# klc1a Kinesin light chain, Danio rerio [A0A8M2B2P5]

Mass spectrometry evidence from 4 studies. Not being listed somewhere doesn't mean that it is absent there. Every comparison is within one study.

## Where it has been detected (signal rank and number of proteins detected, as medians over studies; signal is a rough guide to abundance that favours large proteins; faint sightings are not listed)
* PAC2 cells  no. 2500 of 6400 (1 study)
* embryo  no. 3800 of 7700 (1 study)
* atrium  no. 3200 of 5300 (1 study)
* ventricle  no. 3200 of 5000 (1 study)
* larval trunk  no. 4200 of 6800 (1 study)